== AP-1 complex subunit gamma (ap1g1), Danio rerio [A0A0R4IU05] ==

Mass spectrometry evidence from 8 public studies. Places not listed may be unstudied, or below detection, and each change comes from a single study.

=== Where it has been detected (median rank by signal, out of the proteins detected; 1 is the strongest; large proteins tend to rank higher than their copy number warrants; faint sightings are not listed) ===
- gastrointestinal tract [no. 530 of 1700 (1 study)]
- larva [no. 1400 of 6000 (1 study)]
- PAC2 cells [no. 1700 of 6400 (1 study)]
- ventricle [no. 1600 of 5000 (1 study)]
- sperm [no. 1700 of 4700 (1 study)]
- atrium [no. 1900 of 5300 (1 study)]
- liver [no. 2200 of 5200 (1 study)]
- embryo [no. 2800 of 7700 (1 study)]
- larval trunk [no. 4000 of 5700 (1 study)]